# CLMN (Calmin), Bos taurus

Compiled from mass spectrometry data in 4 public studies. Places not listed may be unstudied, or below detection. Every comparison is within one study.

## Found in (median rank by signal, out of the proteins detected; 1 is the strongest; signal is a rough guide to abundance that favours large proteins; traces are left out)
- arcuate nucleus [rank 1200 of 4300 (1 study)]
- kidney [rank 3000 of 5200 (1 study)]
- testis [rank 3100 of 4400 (1 study)]

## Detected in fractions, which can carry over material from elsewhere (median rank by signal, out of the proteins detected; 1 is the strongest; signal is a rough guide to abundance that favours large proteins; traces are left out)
- seminal plasma, extracellular vesicles [rank 510 of 1800 (1 study)]